# Proteome of autophagy-deficient atg7 Arabidopsis thaliana plants under nitrogen-replete control conditions (1 to 262 of 6311)

Whole Arabidopsis thaliana plants with a knockout of ATG7 were grown with a normal nitrogen supply. ATG7 is the E1-like enzyme needed for ATG8 lipidation, so the mutant is unable to form autophagosomes. Proteins were quantified label-free from whole-plant extracts.

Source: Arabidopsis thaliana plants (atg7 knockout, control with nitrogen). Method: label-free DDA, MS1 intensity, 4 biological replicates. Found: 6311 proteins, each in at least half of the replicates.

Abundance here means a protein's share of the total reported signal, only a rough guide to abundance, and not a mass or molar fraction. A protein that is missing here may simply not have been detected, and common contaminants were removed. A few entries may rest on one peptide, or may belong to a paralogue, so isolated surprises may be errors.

Ribulose bisphosphate carboxylase large chain (rbcL): 6.3%; Ribulose bisphosphate carboxylase small subunit 1A, chloroplastic (RBCS-1A): 3.6%; 5-methyltetrahydropteroyltriglutamate--homocysteine methyltransferase 1 (MS1): 2.1%; Glyceraldehyde-3-phosphate dehydrogenase GAPC2, cytosolic (GAPC2): 1.9%; Elongation factor 1-alpha (At1g07940): 1.4%; Catalase-3 (CAT3): 1.1%; Adenosylhomocysteinase 1 (SAHH1): 0.81%; Ribulose bisphosphate carboxylase/oxygenase activase, chloroplastic (RCA): 0.81%; Elongation factor 2 (LOS1): 0.79%; Fructose-bisphosphate aldolase 8, cytosolic (FBA8): 0.71%; Ribulose bisphosphate carboxylase small subunit 3B, chloroplastic (RBCS-3B): 0.7%; Bifunctional enolase 2/transcriptional activator (ENO2): 0.62%; Glutathione S-transferase F2 (GSTF2): 0.61%; Malate dehydrogenase 1, cytoplasmic (MDH1): 0.57%; Transketolase-1, chloroplastic (TKL-1): 0.55%; Heat shock protein 90-2 (HSP90-2): 0.51%; Cytosolic isocitrate dehydrogenase [NADP] (CICDH): 0.5%.
Triosephosphate isomerase, cytosolic (CTIMC): 0.47%; Glutathione S-transferase F9 (GSTF9): 0.45%; Heat shock 70 kDa protein 3 (HSP70-3): 0.44%; Chaperonin 60 subunit alpha 1, chloroplastic (CPN60A1): 0.4%; L-ascorbate peroxidase 1, cytosolic (APX1): 0.4%; 14-3-3-like protein GF14 chi (GRF1): 0.4%; Chaperonin 60 subunit beta 2, chloroplastic (CPN60B2): 0.39%; Phosphoglycerate kinase 1, chloroplastic (PGK1): 0.37%; Thioredoxin H3 (TRX3): 0.36%; Phosphoglycerate kinase 3, cytosolic (PGK3): 0.36%; Glyceraldehyde-3-phosphate dehydrogenase GAPB, chloroplastic (GAPB): 0.35%; Beta carbonic anhydrase 2, chloroplastic (BCA2): 0.34%; Glutamine synthetase, chloroplastic/mitochondrial (GLN2): 0.34%; Glyceraldehyde-3-phosphate dehydrogenase GAPA1, chloroplastic (GAPA1): 0.33%; ADP,ATP carrier protein 1, mitochondrial (AAC1): 0.33%; tubulin beta chain 3 (AT5G62700.1): 0.32%; S-adenosylmethionine synthase 4 (METK4): 0.32%.
Small ribosomal subunit protein eS4y (RPS4B): 0.31%; PYK10-binding protein 1 (PBP1): 0.28%; Large ribosomal subunit protein uL3z (ARP1): 0.28%; Elongation factor Tu, chloroplastic (TUFA): 0.28%; Glutamate synthase 1 [NADH], chloroplastic (GLT1): 0.28%; Chaperone protein ClpC1, chloroplastic (CLPC1): 0.27%; Actin-7 (ACT7): 0.27%; Annexin D1 (ANN1): 0.26%; Ketol-acid reductoisomerase, chloroplastic (At3g58610): 0.26%; Fructose-bisphosphate aldolase 2, chloroplastic (FBA2): 0.26%; Thiohydroximate-O-sulfate sulfur/sulfate-lyase (nitrile-forming) NSP4 (NSP4): 0.26%; Eukaryotic initiation factor 4A-1 (EIF4A1): 0.25%; Large ribosomal subunit protein eL8y (RPL7AB): 0.25%; Adenosine kinase 1 (ADK1): 0.25%; ATP synthase subunit beta-3, mitochondrial (At5g08680): 0.25%; Small ribosomal subunit protein uS2z (RPSaA): 0.25%; Large ribosomal subunit protein uL30x (RPL7C): 0.24%.
Monodehydroascorbate reductase, chloroplastic/mitochondrial (MDAR5): 0.24%; Small ribosomal subunit protein uS13z/uS13y/uS13x (RPS18A): 0.24%; Small ribosomal subunit protein RACK1z (RACK1A): 0.24%; TORTIFOLIA 2, tubulin alpha-4 chain (At1g04820): 0.24%; MLP-like protein 329 (MLP329): 0.24%; Glutathione S-transferase U20 (GSTU20): 0.24%; Ferredoxin-dependent glutamate synthase 1, chloroplastic/mitochondrial (GLU1): 0.23%; Large ribosomal subunit protein uL4z (RPL4A): 0.23%; 20 kDa chaperonin, chloroplastic (CPN20): 0.23%; Small ribosomal subunit protein uS3z (RPS3A): 0.23%; Cysteine synthase 1 (OASA1): 0.23%; Probable elongation factor 1-gamma 2 (At1g57720): 0.23%; Small ribosomal subunit protein eS8z (RPS8A): 0.22%; Heat shock 70 kDa protein BIP2 (BIP2): 0.22%; UDP-arabinopyranose mutase 1 (RGP1): 0.22%; Large ribosomal subunit protein eL20y (RPL18AB): 0.22%; Large ribosomal subunit protein uL6z/uL6y (RPL9B): 0.21%.
Myrosinase 1 (TGG1): 0.21%; Clathrin heavy chain 1 (CHC1): 0.21%; Glutathione S-transferase F10 (GSTF10): 0.21%; Small ribosomal subunit protein uS4z (RPS9B): 0.21%; Heat shock 70 kDa protein 1 (HSP70-1): 0.21%; Glycolate oxidase 2 (GLO2): 0.21%; Peptidyl-prolyl cis-trans isomerase CYP20-3, chloroplastic (CYP20-3): 0.21%; TSA1-like protein (NAI2): 0.2%; Heat shock 70 kDa protein 6, chloroplastic (HSP70-6): 0.2%; Bet v I/Major latex protein domain-containing protein (At4g23670): 0.2%; Oxalate--CoA ligase (AAE3): 0.2%; Aconitate hydratase 1 (ACO1): 0.19%; Serine hydroxymethyltransferase 4 (SHM4): 0.19%; Small ribosomal subunit protein uS5x (RPS2C): 0.19%; Phosphoenolpyruvate carboxylase 3 (PPC3): 0.19%; Aspartate aminotransferase, cytoplasmic isozyme 1 (ASP2): 0.18%; 2,3-bisphosphoglycerate-independent phosphoglycerate mutase 1 (PGM1): 0.18%.
Nitrilase 1 (NIT1): 0.18%; V-type proton ATPase catalytic subunit A (VHA-A): 0.18%; Peptidyl-prolyl cis-trans isomerase CYP18-4 (CYP18-4): 0.18%; Lipoxygenase 2, chloroplastic (LOX2): 0.18%; Malate dehydrogenase 1, mitochondrial (At1g53240): 0.17%; Heat shock protein 90-5, chloroplastic (HSP90-5): 0.17%; Nucleoside diphosphate kinase 1 (NDK1): 0.17%; ATP synthase subunit beta, chloroplastic (atpB): 0.17%; Glutamate--glyoxylate aminotransferase 1 (GGAT1): 0.17%; Large ribosomal subunit protein eL6x (RPL6C): 0.17%; UTP--glucose-1-phosphate uridylyltransferase 2 (UGP2): 0.17%; 2-Cys peroxiredoxin BAS1, chloroplastic (BAS1): 0.17%; Endoplasmin homolog (HSP90-7): 0.16%; Monodehydroascorbate reductase 1, peroxisomal (MDAR1): 0.16%; Large ribosomal subunit protein eL15z (RPL15A): 0.16%; Elongation factor 1-delta 1 (At1g30230): 0.16%; ATP synthase subunit alpha, mitochondrial (At2g07698): 0.16%.
Large ribosomal subunit protein uL11z (RPL12A): 0.16%; Cell division control protein 48 homolog A (CDC48A): 0.16%; NADP-dependent malic enzyme 2 (NADP-ME2): 0.16%; Large ribosomal subunit protein eL18x (RPL18C): 0.15%; Small ribosomal subunit protein uS15z (RPS13A): 0.15%; Oxygen-evolving enhancer protein 1-2, chloroplastic (PSBO2): 0.15%; Phospholipase D alpha 1 (PLDALPHA1): 0.15%; Large ribosomal subunit protein uL2z (RPL8A): 0.15%; 2-oxoglutarate (2OG) and Fe(II)-dependent oxygenase superfamily protein (At1g52810): 0.15%; Large ribosomal subunit protein uL18z (RPL5A): 0.15%; Phosphoribulokinase, chloroplastic (At1g32060): 0.15%; Probable fructokinase-1 (At2g31390): 0.15%; Leucine aminopeptidase 1 (LAP1): 0.15%; Ferredoxin--nitrite reductase, chloroplastic (NIR1): 0.15%; Bifunctional L-3-cyanoalanine synthase/cysteine synthase C1, mitochondrial (CYSC1): 0.15%; Large ribosomal subunit protein eL14y (RPL14B): 0.15%; Protein disulfide isomerase-like 1-1 (PDIL1-1): 0.15%.
Glutamate dehydrogenase 2 (GDH2): 0.15%; Aspartate aminotransferase, chloroplastic (ASP5): 0.15%; Small ribosomal subunit protein eS6y (RPS6B): 0.15%; Large ribosomal subunit protein uL5z (RPL11A): 0.14%; Small ribosomal subunit protein uS9z (RPS16A): 0.14%; 6-phosphogluconate dehydrogenase, decarboxylating 2 (PGD2): 0.14%; Large ribosomal subunit protein eL13z (RPL13B): 0.14%; Chaperonin CPN60-like 1, mitochondrial (At2g33210): 0.14%; Translationally-controlled tumor protein 1 (TCTP1): 0.14%; Small ribosomal subunit protein uS8z/uS8w (RPS15AA): 0.14%; Heat shock 70 kDa protein 14 (HSP70-14): 0.14%; Ubiquitin-ribosomal protein eS31y fusion protein (RPS27AB): 0.14%; GTP-binding nuclear protein Ran-1 (RAN1): 0.14%; Small ribosomal subunit protein eS1z (RPS3AA): 0.14%; Annexin D2 (ANN2): 0.14%; Glutathione S-transferase DHAR1, mitochondrial (DHAR1): 0.13%; Small ribosomal subunit protein uS7y (RPS5B): 0.13%.
Probable 2,3-bisphosphoglycerate-independent phosphoglycerate mutase 2 (PGM2): 0.13%; Large ribosomal subunit protein uL10y (RPP0B): 0.13%; LYR motif-containing protein At3g19508 (At3g19508): 0.13%; Peroxidase 34 (PER34): 0.13%; Alcohol dehydrogenase class-3 (ADH2): 0.12%; S-adenosylmethionine synthase 3 (METK3): 0.12%; Thiohydroximate-O-sulfate sulfur/sulfate-lyase (nitrile-forming) NSP1 (NSP1): 0.12%; Peptidyl-prolyl cis-trans isomerase CYP19-1 (CYP19-1): 0.12%; Probable phosphoglucomutase, cytoplasmic 1 (At1g23190): 0.12%; MLP-like protein 34 (MLP34): 0.12%; Oxygen-evolving enhancer protein 2-1, chloroplastic (PSBP1): 0.12%; Glutathione S-transferase F7 (GSTF7): 0.12%; Malate dehydrogenase, chloroplastic (At3g47520): 0.12%; Actin-2 (ACT2): 0.12%; Nascent polypeptide-associated complex subunit alpha-like protein 1 (At3g12390): 0.12%; Assimilatory sulfite reductase (ferredoxin), chloroplastic (SIR): 0.12%; Glutathione S-transferase F8, chloroplastic (GSTF8): 0.12%.
Glycine dehydrogenase (decarboxylating) 1, mitochondrial (GLDP1): 0.12%; Ribonuclease TUDOR 2 (TSN2): 0.12%; Pyruvate kinase (At3g52990): 0.12%; Oxygen-evolving enhancer protein 3-1, chloroplastic (PSBQ1): 0.11%; Elongation factor 1-beta 2 (At5g19510): 0.11%; Fructose-bisphosphate aldolase 6, cytosolic (FBA6): 0.11%; Small ribosomal subunit protein eS19z (RPS19A): 0.11%; D-3-phosphoglycerate dehydrogenase 1, chloroplastic (PGDH1): 0.11%; Large ribosomal subunit protein P2z (RPP2A): 0.11%; Aconitate hydratase 2, mitochondrial (ACO2): 0.11%; Glc-hypersensitive mutant 2, transaldolase 2 (AT5G13420.1): 0.11%; Phosphatidylinositol 3,4,5-trisphosphate 3-phosphatase and protein-tyrosine-phosphatase PTEN2A (PTEN2A): 0.11%; Peptidyl-prolyl cis-trans isomerase CYP18-3 (CYP18-3): 0.11%; Fructose-bisphosphate aldolase 3, chloroplastic (FBA3): 0.11%; Sedoheptulose-1,7-bisphosphatase, chloroplastic (At3g55800): 0.11%; 6-phosphogluconate dehydrogenase, decarboxylating 3, chloroplastic (PGD3): 0.11%; Glutamine synthetase cytosolic isozyme 1-2 (GLN1-2): 0.11%.
Polyadenylate-binding protein 8 (PAB8): 0.11%; Large ribosomal subunit protein uL15y (RPL27AB): 0.11%; Carbamoyl phosphate synthase arginine-specific large chain, chloroplastic (CARB): 0.11%; Chloroplast stem-loop binding protein of 41 kDa b, chloroplastic (CSP41B): 0.11%; Large ribosomal subunit protein uL16x (RPL10C): 0.11%; Cysteine synthase, chloroplastic/chromoplastic (OASB): 0.11%; Glutathione S-transferase U19 (GSTU19): 0.1%; Large ribosomal subunit protein uL13z (RPL13AA): 0.1%; Small ribosomal subunit protein eS12z (RPS12A): 0.1%; Glycine-rich RNA-binding protein 8 (RBG8): 0.1%; Formate dehydrogenase, chloroplastic/mitochondrial (FDH1): 0.1%; Succinate--CoA ligase [ADP-forming] subunit beta, mitochondrial (At2g20420): 0.1%; Lactoylglutathione lyase GLX1 (GLX1): 0.1%; Asparagine synthetase [glutamine-hydrolyzing] 2 (ASN2): 0.1%; Large ribosomal subunit protein eL27y (RPL27B): 0.1%; Dehydrin COR47 (COR47): 0.1%; Glycine--tRNA ligase, mitochondrial 1 (At1g29880): 0.1%.
Flavone 3'-O-methyltransferase 1 (OMT1): 0.1%; 3-ketoacyl-CoA thiolase 2, peroxisomal (PED1): 0.1%; PYK10-binding protein 2 (PBP2): 0.1%; Glyceraldehyde-3-phosphate dehydrogenase GAPC1, cytosolic (GAPC1): 0.1%; Probable ribose-5-phosphate isomerase 3, chloroplastic (RPI3): 0.1%; Formate--tetrahydrofolate ligase (THFS): 0.099%; Aminomethyltransferase, mitochondrial (GDCST): 0.099%; EP1-like glycoprotein 3 (At1g78850): 0.099%; Aspartate aminotransferase, mitochondrial (ASP1): 0.099%; 14-3-3-like protein GF14 epsilon (GRF10): 0.098%; Methylenetetrahydrofolate reductase (NADH) 2 (MTHFR2): 0.098%; Monodehydroascorbate reductase 2 (MDAR2): 0.097%; Glycerate dehydrogenase HPR, peroxisomal (HPR): 0.097%; Small ribosomal subunit protein eS7y (RPS7B): 0.097%; Large ribosomal subunit protein uL22z (RPL17A): 0.097%; Glutathione S-transferase U1 (GSTU1): 0.096%; Methylenetetrahydrofolate reductase (NADH) 1 (MTHFR1): 0.094%.
5-methyltetrahydropteroyltriglutamate--homocysteine methyltransferase 2 (MS2): 0.093%; Aminopeptidase M1 (APM1): 0.093%; Glutamate-1-semialdehyde 2,1-aminomutase 2, chloroplastic (GSA2): 0.093%; Large ribosomal subunit protein uL14x/uL14z/uL14y (RPL23A): 0.092%; Chlorophyll a-b binding protein 1, chloroplastic (LHCB1.3): 0.092%; V-type proton ATPase subunit B3 (VHA-B3): 0.092%; Bet v I/Major latex protein domain-containing protein (At4g23680): 0.091%; Ubiquitin-activating enzyme E1 1 (UBA1): 0.091%; Thiocyanate methyltransferase 1 (HOL1): 0.091%; Superoxide dismutase [Fe] 1, chloroplastic (FSD1): 0.09%; Large ribosomal subunit protein uL4y (RPL4D): 0.089%; Serine carboxypeptidase-like 49 (SCPL49): 0.089%; Large ribosomal subunit protein uL1z (RPL10AA): 0.088%; Porphobilinogen deaminase, chloroplastic (HEMC): 0.088%; Peroxiredoxin-2E, chloroplastic (PRXIIE): 0.087%; Large ribosomal subunit protein uL23z (RPL23AA): 0.087%; SVB-like (At1g09310): 0.087%.
Beta carbonic anhydrase 1, chloroplastic (BCA1): 0.086%; Oxygen-evolving enhancer protein 3-2, chloroplastic (PSBQ2): 0.086%; Calreticulin-1 (CRT1): 0.085%; 3-isopropylmalate dehydratase large subunit, chloroplastic (IIL1): 0.084%; 31 kDa ribonucleoprotein, chloroplastic (CP31A): 0.084%; Beta-glucosidase 23 (BGLU23): 0.083%; Peroxidase 32 (PER32): 0.083%; Polyprotein of EF-Ts, chloroplastic (PETs): 0.083%; Aconitate hydratase 3, mitochondrial (ACO3): 0.083%; Catalase-2 (CAT2): 0.082%; Obg-like ATPase 1 (YchF1): 0.082%; Small ribosomal subunit protein eS25w (RPS25E): 0.082%; Small ribosomal subunit protein uS10y (RPS20B): 0.082%; Coatomer subunit gamma (At4g34450): 0.082%; Soluble inorganic pyrophosphatase 6, chloroplastic (PPA6): 0.081%; Mitochondrial phosphate carrier protein 3, mitochondrial (MPT3): 0.08%; Magnesium-chelatase subunit ChlI-1, chloroplastic (CHLI1): 0.08%.
Trifunctional UDP-glucose 4,6-dehydratase/UDP-4-keto-6-deoxy-D-glucose 3,5-epimerase/UDP-4-keto-L-rhamnose-reductase RHM1 (RHM1): 0.08%; PAMP-INDUCED COILED COIL (At2g32240): 0.08%; Alanine aminotransferase 1, mitochondrial (ALAAT1): 0.079%; Tripeptidyl-peptidase 2 (TPP2): 0.079%; Puromycin-sensitive aminopeptidase (MPA1): 0.079%; MLP-like protein 423 (MLP423): 0.079%; DEAD-box ATP-dependent RNA helicase 38 (RH38): 0.079%; Pyrophosphate--fructose 6-phosphate 1-phosphotransferase subunit alpha 1 (PFP-ALPHA1): 0.079%; Small ribosomal subunit protein eS17y (RPS17B): 0.078%; ATP-citrate synthase beta chain protein 1 (ACLB-1): 0.078%; ATP synthase subunit alpha, chloroplastic (atpA): 0.077%; Nucleoside diphosphate kinase III, chloroplastic/mitochondrial (NDPK3): 0.077%; 3-isopropylmalate dehydrogenase 1, chloroplastic (IMDH1): 0.077%; DEAD-box ATP-dependent RNA helicase 3, chloroplastic (RH3): 0.077%; Glycolate oxidase 1 (GLO1): 0.077%; Leucine--tRNA ligase, cytoplasmic (At1g09620): 0.077%; Ribulose bisphosphate carboxylase small subunit 1B, chloroplastic (RBCS-1B): 0.077%.
Presequence protease 1, chloroplastic/mitochondrial (PREP1): 0.076%; Biotin carboxylase, chloroplastic (CAC2): 0.076%; ADP-ribosylation factor A1F (AT1G10630.2): 0.076%; T-complex protein 1 subunit gamma (CCT3): 0.075%; Large ribosomal subunit protein eL6z (RPL6A): 0.075%; Large ribosomal subunit protein eL21z/eL21y (RPL21A): 0.075%; Guanosine nucleotide diphosphate dissociation inhibitor 2 (GDI2): 0.074%.

Rubisco subunits, methionine synthase, cytosolic GAPDH, elongation factor 1-alpha and catalase-3 are the most abundant proteins, as expected for green plant tissue. An ATG8 isoform, ATG8g, is detected near the low end of the range.